# SOUL-1 – SOUL heme-binding family protein in Arabidopsis thaliana [F4IRX7]

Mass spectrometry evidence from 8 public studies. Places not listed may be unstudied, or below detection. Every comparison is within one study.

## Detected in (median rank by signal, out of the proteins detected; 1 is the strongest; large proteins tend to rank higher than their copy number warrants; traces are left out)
seed  rank 490 of 4600 (2 studies, 250 to 720)
leaf trichomes  rank 240 of 940 (1 study)
leaf  rank 1200 of 1700 (3 studies, 880 to 1200)

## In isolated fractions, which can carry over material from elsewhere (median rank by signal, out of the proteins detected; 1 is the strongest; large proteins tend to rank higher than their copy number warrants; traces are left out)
seed, monosomes  rank 720 of 6300 (1 study)
seed, polysomes  rank 940 of 5300 (1 study)

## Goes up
simultaneous copper and iron deficiency vs control — rosette leaves of hydroponically grown Arabidopsis thaliana Col-0 plants — 1.7-fold (n=4)
Cvi-0 vs Col-0, imbibed seeds, polysomal fraction — seeds of Arabidopsis thaliana accession Cvi-0 vs seeds of Arabidopsis thaliana accession Col-0 — 2.8-fold (n=3)
var1-1 mutant vs wild type, under cold stress at 12 °C — whole Arabidopsis thaliana plants — 2.5-fold (n=3)

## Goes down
G. diazotrophicus PAL5 volatiles (21 days) vs no volatiles — roots of Arabidopsis thaliana seedlings — 1.8-fold (n=3)